tRNA (cytidine/uridine-2'-O-)-methyltransferase TrmJ (trmJ) in Pseudomonas aeruginosa

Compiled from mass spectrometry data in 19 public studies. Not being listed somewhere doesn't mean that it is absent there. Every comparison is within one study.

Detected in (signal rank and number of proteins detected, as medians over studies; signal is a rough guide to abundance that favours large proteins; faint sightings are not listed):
• cultured cells (Pseudomonas aeruginosa with Pseudomonas phage WCHPA-P1) — #730 of 3400 (1 study)
• cultured cells (Pseudomonas aeruginosa with Pseudomonas phage phiKZ) — #710 of 3000 (2 studies, 540 to 870)
• intracellular in epithelial cells (Pseudomonas aeruginosa with Homo sapiens) — #1200 of 4200 (1 study)
• cultured cells — #1200 of 2800 (17 studies, middle half 860 to 1300)

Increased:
• nutrient-replete growth vs 48 h nitrogen starvation — Pseudomonas aeruginosa UCBPP-PA14 cells in MOPS minimal medium — 2.7-fold (n=4)

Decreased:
• carbenicillin (4 h) vs untreated 4 h control — Pseudomonas aeruginosa clinical isolate LESB58 grown in cation-adjusted Mueller-Hinton broth — 1.5-fold (n=4)